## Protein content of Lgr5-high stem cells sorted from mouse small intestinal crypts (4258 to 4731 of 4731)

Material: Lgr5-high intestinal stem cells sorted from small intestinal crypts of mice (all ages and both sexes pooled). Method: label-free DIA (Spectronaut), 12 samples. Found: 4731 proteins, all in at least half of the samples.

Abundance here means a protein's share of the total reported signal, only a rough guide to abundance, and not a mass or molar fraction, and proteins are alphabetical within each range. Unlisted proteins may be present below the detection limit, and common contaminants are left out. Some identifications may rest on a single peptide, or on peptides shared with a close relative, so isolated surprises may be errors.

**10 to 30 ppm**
Anapc5 (Anaphase-promoting complex subunit 5); Armc6 (Armadillo repeat-containing protein 6); Commd9 (COMM domain-containing protein 9); Ddx52 (Probable ATP-dependent RNA helicase DDX52); Dnph1 (5-hydroxymethyl-dUMP N-hydrolase); Foxp1 (Forkhead box protein P1); Lamtor2 (Ragulator complex protein LAMTOR2); Llph (Protein LLP homolog).
Nbeal2 (Neurobeachin-like protein 2); Paxbp1 (PAX3- and PAX7-binding protein 1); Rnf114 (E3 ubiquitin-protein ligase RNF114); Timeless (Protein timeless homolog); Timmdc1 (Complex I assembly factor TIMMDC1, mitochondrial); Ubxn6 (UBX domain-containing protein 6).

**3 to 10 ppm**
Abhd10 (Palmitoyl-protein thioesterase ABHD10, mitochondrial); Abl1 (Tyrosine-protein kinase ABL1); Acot2 (Acyl-coenzyme A thioesterase 2, mitochondrial); Acox2 (Peroxisomal acyl-coenzyme A oxidase 2); Acp3 (Prostatic acid phosphatase); Akap10 (A-kinase anchor protein 10, mitochondrial); Akr1c18 (Aldo-keto reductase family 1 member C18); Akt2 (RAC-beta serine/threonine-protein kinase).
Aktip (AKT-interacting protein); Aldh1a7 (Aldehyde dehydrogenase, cytosolic 1); Aldh4a1 (Delta-1-pyrroline-5-carboxylate dehydrogenase, mitochondrial); Alox5 (Polyunsaturated fatty acid 5-lipoxygenase); Ampd3 (AMP deaminase 3); Ankle2 (Ankyrin repeat and LEM domain-containing protein 2); Ankrd13a (Ankyrin repeat domain-containing protein 13A); Ap1m1 (AP-1 complex subunit mu-1).
Appl1 (DCC-interacting protein 13-alpha); Arfgef3 (Brefeldin A-inhibited guanine nucleotide-exchange protein 3); Arhgef10l (Rho guanine nucleotide exchange factor 10-like protein); Arln (Sarcoplasmic/endoplasmic reticulum calcium ATPase regulator ARLN); Asb6 (Ankyrin repeat and SOCS box protein 6); Ascc2 (Activating signal cointegrator 1 complex subunit 2); Ascc3 (Activating signal cointegrator 1 complex subunit 3); Aspa (Aspartoacylase).
Atad2 (ATPase family AAA domain-containing protein 2); Atm (Serine-protein kinase ATM); Atp6ap1 (V-type proton ATPase subunit S1); Atp6v1d (V-type proton ATPase subunit D); Bach1 (Transcription regulator protein BACH1); Baz1a (Bromodomain adjacent to zinc finger domain protein 1A); Bcl2l15 (Bcl-2-like protein 15); Bco2 (Carotenoid-cleaving dioxygenase, mitochondrial).
Bin1 (Myc box-dependent-interacting protein 1); Bin3 (Bridging integrator 3); Bloc1s5 (Biogenesis of lysosome-related organelles complex 1 subunit 5); Bod1l (Biorientation of chromosomes in cell division protein 1-like 1); Brat1 (Integrator complex assembly factor BRAT1); Brd7 (Bromodomain-containing protein 7); Bub1b (Mitotic checkpoint serine/threonine-protein kinase BUB1 beta); Bud13 (BUD13 homolog).
C2cd2l (Phospholipid transfer protein C2CD2L); Ca1 (Carbonic anhydrase 1); Ca2 (Carbonic anhydrase 2); Casz1 (Zinc finger protein castor homolog 1); Cbx2 (Chromobox protein homolog 2); Ccdc88c (Protein Daple); Ccdc90b (Coiled-coil domain-containing protein 90B, mitochondrial); Ccdc91 (Coiled-coil domain-containing protein 91).
Ccnk (Cyclin-K); Ccnt1 (Cyclin-T1); Cd82 (CD82 antigen); Cdc42bpg (Serine/threonine-protein kinase MRCK gamma); Cdk2ap1 (Cyclin-dependent kinase 2-associated protein 1); Cebpz (CCAAT/enhancer-binding protein zeta); Cfap298 (Cilia- and flagella-associated protein 298); Chka (Choline kinase alpha).
Chmp2a (Charged multivesicular body protein 2a); Ciao3 (Cytosolic iron-sulfur assembly component 3); Cip2a (Protein CIP2A); Cmtr1 (Cap-specific mRNA (nucleoside-2'-O-)-methyltransferase 1); Cnst (Consortin); Commd4 (COMM domain-containing protein 4); Cops9 (COP9 signalosome complex subunit 9); Copz2 (Coatomer subunit zeta-2).
Cox11 (Cytochrome c oxidase assembly protein COX11, mitochondrial); Cry1 (Cryptochrome-1); Crym (Ketimine reductase mu-crystallin); Cttnbp2nl (CTTNBP2 N-terminal-like protein); Custos (Protein CUSTOS); Cutc (Copper homeostasis protein cutC homolog); Cyp2j6 (Cytochrome P450 2J6); Cyp3a11 (Cytochrome P450 3A11).
Cyp3a25 (Cytochrome P450 3A25); Dcp1a (mRNA-decapping enzyme 1A); Ddx24 (ATP-dependent RNA helicase DDX24); Dhcr24 (Delta(24)-sterol reductase); Dhrs13 (Dehydrogenase/reductase SDR family member 13); Dhx8 (ATP-dependent RNA helicase DHX8); Diaph2 (Protein diaphanous homolog 2); Dicer1 (Endoribonuclease Dicer).
Dnajc19 (Mitochondrial import inner membrane translocase subunit TIM14); Dnajc5 (DnaJ homolog subfamily C member 5); Dock11 (Dedicator of cytokinesis protein 11); Dock5 (Dedicator of cytokinesis protein 5); Dph1 (2-(3-amino-3-carboxypropyl)histidine synthase subunit 1); Dph5 (Diphthine methyl ester synthase); Dym (Dymeclin); Edem3 (ER degradation-enhancing alpha-mannosidase-like protein 3).
Eif4g3 (Eukaryotic translation initiation factor 4 gamma 3); Eml3 (Echinoderm microtubule-associated protein-like 3); Enpp3 (Ectonucleotide pyrophosphatase/phosphodiesterase family member 3); Ep400 (E1A-binding protein p400); Erbb2 (Receptor tyrosine-protein kinase erbB-2); Erc1 (ELKS/Rab6-interacting/CAST family member 1); Ercc6l (DNA excision repair protein ERCC-6-like); Ern2 (Serine/threonine-protein kinase/endoribonuclease IRE2).
Esf1 (ESF1 homolog); Esrra (Steroid hormone receptor ERR1); Exoc3 (Exocyst complex component 3); Fam111a (Serine protease FAM111A); Fam234b (Protein FAM234B); Fam241a (Uncharacterized protein FAM241A); Fanci (Fanconi anemia group I protein homolog); Fastkd5 (FAST kinase domain-containing protein 5, mitochondrial).
Fdft1 (Squalene synthase); Fhip2a (FHF complex subunit HOOK interacting protein 2A); Flad1 (FAD synthase); Fn3krp (Ketosamine-3-kinase); Fntb (Protein farnesyltransferase subunit beta); FRRS1 (Ferric-chelate reductase 1); Fzd5 (Frizzled-5); Gal3st2 (Galactose-3-O-sulfotransferase 2).
Galnt5 (Polypeptide N-acetylgalactosaminyltransferase 5); Galnt6 (Polypeptide N-acetylgalactosaminyltransferase 6); Gimd1 (GTPase IMAP family member GIMD1); Gins1 (DNA replication complex GINS protein PSF1); Gipc1 (PDZ domain-containing protein GIPC1); Gmeb2 (Glucocorticoid modulatory element-binding protein 2); Golga4 (Golgin subfamily A member 4); Gpat3 (Glycerol-3-phosphate acyltransferase 3).
Grk6/Grk5 (G protein-coupled receptor kinase 6); Gsdmc2 (Gasdermin-C2); Gtf2e2 (General transcription factor IIE subunit 2); Gtf2h1 (General transcription factor IIH subunit 1); Gtf2h3 (General transcription factor IIH subunit 3); Gtf3c4 (General transcription factor 3C polypeptide 4); Gtpbp3 (5-taurinomethyluridine-[tRNA] synthase subunit GTPB3, mitochondrial); Hacl1 (2-hydroxyacyl-CoA lyase 1).
Hdac4 (Histone deacetylase 4); Heatr5b (HEAT repeat-containing protein 5B); Heatr6 (HEAT repeat-containing protein 6); Heph (Hephaestin); Hgh1 (Protein HGH1 homolog); Hint3 (Adenosine 5'-monophosphoramidase HINT3); Hpgd (15-hydroxyprostaglandin dehydrogenase [NAD(+)]); Hsd17b2 (Estradiol 17-beta-dehydrogenase 2).
Hsd17b7 (3-keto-steroid reductase/17-beta-hydroxysteroid dehydrogenase 7); Hsd3b3 (3 beta-hydroxysteroid dehydrogenase/Delta 5-->4-isomerase type 3); Ifit1 (Antiviral innate immune response effector IFIT1); Ighv1-62-3/Ighv1-72 (Ig heavy chain V region 23); Ints2 (Integrator complex subunit 2); Ints6 (Integrator complex subunit 6); Ipo11 (Importin-11); Ireb2 (Iron-responsive element-binding protein 2).
Isg15 (Ubiquitin-like protein ISG15); Itch (E3 ubiquitin-protein ligase Itchy); Itpr2 (Inositol 1,4,5-trisphosphate-gated calcium channel ITPR2); Kbtbd11 (Kelch repeat and BTB domain-containing protein 11); Kcnn4 (Intermediate conductance calcium-activated potassium channel protein 4); Kif13a (Kinesin-like protein KIF13A); Kif15 (Kinesin-like protein KIF15); Kif20a (Kinesin-like protein KIF20A).
Kif23 (Kinesin-like protein KIF23); Kif2c (Kinesin-like protein KIF2C); Kit (Mast/stem cell growth factor receptor Kit); Kmt2d (Histone-lysine N-methyltransferase 2D); Kti12 (Protein KTI12 homolog); Lig3 (DNA ligase 3); Lmbrd1 (Lysosomal cobalamin transport escort protein LMBD1); Lrrc1 (Leucine-rich repeat-containing protein 1).
LRWD1 (Leucine-rich repeat and WD repeat-containing protein 1); Lsg1 (Large subunit GTPase 1 homolog); Lsm1 (U6 snRNA-associated Sm-like protein LSm1); Ltn1 (E3 ubiquitin-protein ligase listerin); Ly75 (Lymphocyte antigen 75); Lzts3 (Leucine zipper putative tumor suppressor 3); Magi1 (Membrane-associated guanylate kinase, WW and PDZ domain-containing protein 1); Magi3 (Membrane-associated guanylate kinase, WW and PDZ domain-containing protein 3).
Man1a2 (Mannosyl-oligosaccharide 1,2-alpha-mannosidase IB); Man1b1 (Endoplasmic reticulum mannosyl-oligosaccharide 1,2-alpha-mannosidase); Mapk8 (Mitogen-activated protein kinase 8); Mcm3ap (Germinal-center associated nuclear protein); Meak7 (MTOR-associated protein MEAK7); Med21 (Mediator of RNA polymerase II transcription subunit 21); Med24 (Mediator of RNA polymerase II transcription subunit 24); Med25 (Mediator of RNA polymerase II transcription subunit 25).
Mef2a/Mef2d/Mef2c (Myocyte-specific enhancer factor 2A); Micall2 (MICAL-like protein 2); Mindy1 (Ubiquitin carboxyl-terminal hydrolase MINDY-1); Mkln1 (Muskelin); Mlx (Max-like protein X); Mlycd (Malonyl-CoA decarboxylase, mitochondrial); Mnat1 (CDK-activating kinase assembly factor MAT1); Morf4l1 (Mortality factor 4-like protein 1).
Mospd2 (Motile sperm domain-containing protein 2); Mpp7 (MAGUK p55 subfamily member 7); Mrps18c (Small ribosomal subunit protein bS18m); Mtm1 (Myotubularin); Mtmr12 (Myotubularin-related protein 12); Muc4 (Mucin-4); Myd88 (Myeloid differentiation primary response protein MyD88); Myh4 (Myosin-4).
Naip2 (Baculoviral IAP repeat-containing protein 1b); Nbea (Neurobeachin); Nde1/Ndel1 (Nuclear distribution protein nudE homolog 1); Nedd1 (Protein NEDD1); Nemf (Ribosome quality control complex subunit NEMF); Nfkb2 (Nuclear factor NF-kappa-B p100 subunit); Ngly1 (Peptide-N(4)-(N-acetyl-beta-glucosaminyl)asparagine amidase); Noc3l (Nucleolar complex protein 3 homolog).
Nol10 (Nucleolar protein 10); Nol8 (Nucleolar protein 8); Nptn (Neuroplastin); Nsmce3 (Non-structural maintenance of chromosomes element 3 homolog); Nsrp1 (Nuclear speckle splicing regulatory protein 1); Nsun5 (28S rRNA (cytosine-C(5))-methyltransferase); Nts (Neurotensin/neuromedin N); Nub1 (NEDD8 ultimate buster 1).
Nup188 (Nucleoporin NUP188); Oasl1 (2'-5'-oligoadenylate synthase-like protein 1); Ogfod1 (Prolyl 3-hydroxylase OGFOD1); Optn (Optineurin); Osbpl10 (Oxysterol-binding protein-related protein 10); Osbpl6 (Oxysterol-binding protein-related protein 6); Oxr1 (Oxidation resistance protein 1); Panx1 (Pannexin-1).
Patj (InaD-like protein); Pdss2 (All trans-polyprenyl-diphosphate synthase PDSS2); Pdzk1 (Na(+)/H(+) exchange regulatory cofactor NHE-RF3); Pex11g (Peroxisomal membrane protein 11C); Pex13 (Peroxisomal membrane protein PEX13); Pex16 (Peroxisomal membrane protein PEX16); Pex39 (Peroxisomal biogenesis factor 39); Pfkfb2 (6-phosphofructo-2-kinase/fructose-2,6-bisphosphatase 2).
Pglyrp1 (Peptidoglycan recognition protein 1); Phf8 (Histone lysine demethylase PHF8); Phldb1 (Pleckstrin homology-like domain family B member 1); Pias1 (E3 SUMO-protein ligase PIAS1); Pick1 (PRKCA-binding protein); Pign (GPI ethanolamine phosphate transferase 1); Pik3r4 (Phosphoinositide 3-kinase regulatory subunit 4); Pir (Pirin).
Plcd1 (1-phosphatidylinositol 4,5-bisphosphate phosphodiesterase delta-1); Plek2 (Pleckstrin-2); Pnkd (Probable thioesterase PNKD); Polr1b (DNA-directed RNA polymerase I subunit RPA2); Polr1g (DNA-directed RNA polymerase I subunit RPA34); Pom121 (Nuclear envelope pore membrane protein POM 121); Ppox (Protoporphyrinogen oxidase); Ppt2 (Lysosomal thioesterase PPT2).
Ppwd1 (Peptidylprolyl isomerase domain and WD repeat-containing protein 1); Prkab1 (5'-AMP-activated protein kinase subunit beta-1); Prpf18 (Pre-mRNA-splicing factor 18); Prune1 (Exopolyphosphatase PRUNE1); Psme4 (Proteasome activator complex subunit 4); Psmg4 (Proteasome assembly chaperone 4); Ptpn23 (Tyrosine-protein phosphatase non-receptor type 23); Ptprf (Receptor-type tyrosine-protein phosphatase F).
Pum2 (Pumilio homolog 2); Pus10 (tRNA pseudouridine synthase Pus10); Pxk (PX domain-containing protein kinase-like protein); Q8BGC1 (UPF0489 protein C5orf22 homolog); Q9CQM1 (Type III endosome membrane protein TEMP); Q9CYI0 (Protein Njmu-R1); Rab3gap1 (Rab3 GTPase-activating protein catalytic subunit); Rab3gap2 (Rab3 GTPase-activating protein non-catalytic subunit).
Rab43 (Ras-related protein Rab-43); Rab4a (Ras-related protein Rab-4A); Rabep1 (Rab GTPase-binding effector protein 1); Rabepk (Rab9 effector protein with kelch motifs); Rad9a (Cell cycle checkpoint control protein RAD9A); Ralgapb (Ral GTPase-activating protein subunit beta); Rap1gap (Rap1 GTPase-activating protein 1); Rbm19 (Probable RNA-binding protein 19).
Rbm38 (RNA-binding protein 38); Rbm45 (RNA-binding protein 45); Retreg2 (Reticulophagy regulator 2); Rgs3 (Regulator of G-protein signaling 3); Rhoc (Rho-related GTP-binding protein RhoC); Ring1 (E3 ubiquitin-protein ligase RING1); Rnf181 (E3 ubiquitin-protein ligase RNF181); Rnf31 (E3 ubiquitin-protein ligase RNF31).
rp9 (Retinitis pigmentosa 9 protein homolog); Rpe (Ribulose-phosphate 3-epimerase); Rpf1 (Ribosome production factor 1); Rptor (Regulatory-associated protein of mTOR); Rufy3 (Protein RUFY3); Samd9l (Sterile alpha motif domain-containing protein 9-like); Sbf1 (Myotubularin-related protein 5); Scg3 (Secretogranin-3).
Scgn (Secretagogin); Scoc (Short coiled-coil protein); Scrn3 (Secernin-3); Sdcbp2 (Syntenin-2); Sdhaf1 (Succinate dehydrogenase assembly factor 1, mitochondrial); Sec16b (Protein transport protein Sec16B); Sgf29 (SAGA-associated factor 29); Sh2d7 (SH2 domain-containing protein 7).
Sh3rf1 (E3 ubiquitin-protein ligase SH3RF1); Sharpin (Sharpin); Slain2 (SLAIN motif-containing protein 2); Slc25a51 (Mitochondrial nicotinamide adenine dinucleotide transporter SLC25A51); Slc26a6 (Solute carrier family 26 member 6); Slc30a5 (Proton-coupled zinc antiporter SLC30A5); Slc38a2 (Sodium-coupled neutral amino acid symporter 2); Slc43a2 (Large neutral amino acids transporter small subunit 4).
Slc4a7 (Sodium bicarbonate cotransporter 3); Smg1 (Serine/threonine-protein kinase SMG1); Smg6 (Telomerase-binding protein EST1A); Smpdl3b (Acid sphingomyelinase-like phosphodiesterase 3b); Snapin (SNARE-associated protein Snapin); Snx15 (Sorting nexin-15); Snx18 (Sorting nexin-18); Sorbs1 (Sorbin and SH3 domain-containing protein 1).
Sp3 (Transcription factor Sp3); Spast (Spastin); Specc1l (Cytospin-A); Spen (Msx2-interacting protein); Srfbp1 (Serum response factor-binding protein 1); Ssh3 (Protein phosphatase Slingshot homolog 3); Stard4 (StAR-related lipid transfer protein 4); Stat6 (Signal transducer and transcription activator 6).
Steep1 (STING ER exit protein); Stim2 (Stromal interaction molecule 2); Stk38l (Serine/threonine-protein kinase 38-like); Sumf2 (Inactive C-alpha-formylglycine-generating enzyme 2); Sun1 (SUN domain-containing protein 1); Sun2 (SUN domain-containing protein 2); Syk (Tyrosine-protein kinase SYK); Tab2 (TGF-beta-activated kinase 1 and MAP3K7-binding protein 2).
Taf6 (Transcription initiation factor TFIID subunit 6); Taf7 (Transcription initiation factor TFIID subunit 7); Tarbp2 (RISC-loading complex subunit TARBP2); Tbx3 (T-box transcription factor TBX3); Tex10 (Testis-expressed protein 10); Tex30 (Testis-expressed protein 30); Tfb1m (Dimethyladenosine transferase 1, mitochondrial); Thap4 (Peroxynitrite isomerase THAP4).
Tm6sf2 (Transmembrane 6 superfamily member 2); Tmed1 (Transmembrane emp24 domain-containing protein 1); Tmem120a (Transmembrane protein 120A); Tmem176b (Transmembrane protein 176B); Tmem260 (Protein O-mannosyl-transferase TMEM260); Tmem41b (Transmembrane protein 41B); Tom1l2 (TOM1-like protein 2); Topbp1 (DNA topoisomerase 2-binding protein 1).
Tor2a (Torsin-2A); Tppp (Tubulin polymerization-promoting protein); Tprg1l (Tumor protein p63-regulated gene 1-like protein); Trappc11 (Trafficking protein particle complex subunit 11); Trappc13 (Trafficking protein particle complex subunit 13); Trim16 (Tripartite motif-containing protein 16); Trmt1l (tRNA (guanine(27)-N(2))-dimethyltransferase); Ttc33 (Tetratricopeptide repeat protein 33).
Ttc5 (Tetratricopeptide repeat protein 5); Ttr (Transthyretin); Tut7 (Terminal uridylyltransferase 7); Txndc15 (Thioredoxin domain-containing protein 15); Txnrd3 (Thioredoxin reductase 3); Tyw1 (S-adenosyl-L-methionine-dependent tRNA 4-demethylwyosine synthase TYW1); Ube3c (Ubiquitin-protein ligase E3C); Ubl7 (Ubiquitin-like protein 7).
Uckl1 (Uridine-cytidine kinase-like 1); Unk (RING finger protein unkempt homolog); Usp16 (Ubiquitin carboxyl-terminal hydrolase 16); Usp33 (Ubiquitin carboxyl-terminal hydrolase 33); Usp48 (Ubiquitin carboxyl-terminal hydrolase 48); Utp14a (U3 small nucleolar RNA-associated protein 14 homolog A); Vgll4 (Transcription cofactor vestigial-like protein 4); Virma (Protein virilizer homolog).
Vps13a (Intermembrane lipid transfer protein VPS13A); Vps13c (Intermembrane lipid transfer protein VPS13C); Vps16 (Vacuolar protein sorting-associated protein 16 homolog); Vps35l (VPS35 endosomal protein-sorting factor-like); Vps41 (Vacuolar protein sorting-associated protein 41 homolog); Vps50 (Syndetin); Vti1a (Vesicle transport through interaction with t-SNAREs homolog 1A); Washc2 (WASH complex subunit 2).
Washc4 (WASH complex subunit 4); Xrn1 (5'-3' exoribonuclease 1); Yaf2 (YY1-associated factor 2); Yif1a (Protein YIF1A); Yipf2 (Protein YIPF2); Yipf6 (Protein YIPF6); Zdhhc5 (Palmitoyltransferase ZDHHC5); Znf280c (Zinc finger protein 280C).
Znf512 (Zinc finger protein 512); Znf787 (Zinc finger protein 787); Znfx1 (NFX1-type zinc finger-containing protein 1); Zng1 (Zinc-regulated GTPase metalloprotein activator 1).

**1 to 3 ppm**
Abcg8 (ATP-binding cassette sub-family G member 8); Abhd2 (Monoacylglycerol lipase ABHD2); Acbd5 (Acyl-CoA-binding domain-containing protein 5); Adam24 (Disintegrin and metalloproteinase domain-containing protein 24); Anln (Anillin); Anxa1 (Annexin A1); Arhgap45 (Rho GTPase-activating protein 45); Arhgef2 (Rho guanine nucleotide exchange factor 2); Capn2 (Calpain-2 catalytic subunit); Cbfb (Core-binding factor subunit beta); Cdk13 (Cyclin-dependent kinase 13); Cfb (Complement factor B); Chp2 (Calcineurin B homologous protein 2); Chuk (Inhibitor of nuclear factor kappa-B kinase subunit alpha); Commd1 (COMM domain-containing protein 1); Cwf19l2 (CWF19-like protein 2); Cyp2c40 (Cytochrome P450 2C40); Dab1 (Disabled homolog 1); Dmac2 (Distal membrane-arm assembly complex protein 2); Dnaaf19 (Dynein axonemal assembly factor 19); Dnajc17 (DnaJ homolog subfamily C member 17); Exoc3l4 (Exocyst complex component 3-like protein 4).
Fbxo28 (F-box only protein 28); Galnt10 (Polypeptide N-acetylgalactosaminyltransferase 10); Gstm6 (Glutathione S-transferase Mu 6); Gtf2h4 (General transcription factor IIH subunit 4); Heatr5a (HEAT repeat-containing protein 5A); Ifrd1 (Interferon-related developmental regulator 1); Ift20 (Intraflagellar transport protein 20 homolog); Iglc2/Iglc3 (Ig lambda-2 chain C region); Itfg1 (T-cell immunomodulatory protein); Ldb3 (LIM domain-binding protein 3); Lgals1 (Galectin-1); Lpin3 (Phosphatidate phosphatase LPIN3); Man2b2 (Epididymis-specific alpha-mannosidase); Mapkapk2 (MAP kinase-activated protein kinase 2); Mcl1 (Induced myeloid leukemia cell differentiation protein Mcl-1 homolog); Me1 (NADP-dependent malic enzyme); Med15 (Mediator of RNA polymerase II transcription subunit 15); Mep1a (Meprin A subunit alpha); Mtrf1 (Peptide chain release factor 1, mitochondrial); Mvb12a (Multivesicular body subunit 12A); Naa16 (N-alpha-acetyltransferase 16, NatA auxiliary subunit); Nherf4 (Na(+)/H(+) exchange regulatory cofactor NHE-RF4).
Nos2 (Nitric oxide synthase, inducible); Nudt13 (NAD(P)H pyrophosphatase NUDT13, mitochondrial); Pank1 (Pantothenate kinase 1); Pbxip1 (Pre-B-cell leukemia transcription factor-interacting protein 1); Pik3c3 (Phosphatidylinositol 3-kinase catalytic subunit type 3); Ptpn12 (Tyrosine-protein phosphatase non-receptor type 12); Q8K039 (Uncharacterized protein KIAA1143 homolog); Q9CYS6 (Uncharacterized protein C2orf72 homolog); Rabl3 (Rab-like protein 3); Rbms2 (RNA-binding motif, single-stranded-interacting protein 2); Rbp7 (Retinoid-binding protein 7); Rtkn (Rhotekin); Sdf2 (Stromal cell-derived factor 2); Slc12a6 (Solute carrier family 12 member 6); Slc16a10 (Monocarboxylate transporter 10); Stom (Stomatin); Tax1bp1 (Tax1-binding protein 1 homolog); Urb1 (Nucleolar pre-ribosomal-associated protein 1); Wdr73 (Integrator complex assembly factor WDR73); Zbtb1 (Zinc finger and BTB domain-containing protein 1); Zkscan3 (Zinc finger protein with KRAB and SCAN domains 3).

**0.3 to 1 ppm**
Cd151 (CD151 antigen); Fgd4 (FYVE, RhoGEF and PH domain-containing protein 4); Inava (Innate immunity activator protein); Itgav (Integrin alpha-V); Lats1 (Serine/threonine-protein kinase LATS1); Map3k21 (Mitogen-activated protein kinase kinase kinase 21); Mark3 (MAP/microtubule affinity-regulating kinase 3); Ms4a10 (Membrane-spanning 4-domains subfamily A member 10); Nek3 (Serine/threonine-protein kinase Nek3); Pomp (Proteasome maturation protein); Rxra (Retinoic acid receptor RXR-alpha); Slc9a3 (Sodium/hydrogen exchanger 3); Spag9 (C-Jun-amino-terminal kinase-interacting protein 4); Tbcel (Tubulin-specific chaperone cofactor E-like protein).

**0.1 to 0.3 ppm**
Ugt2b17 (UDP-glucuronosyltransferase 2B17).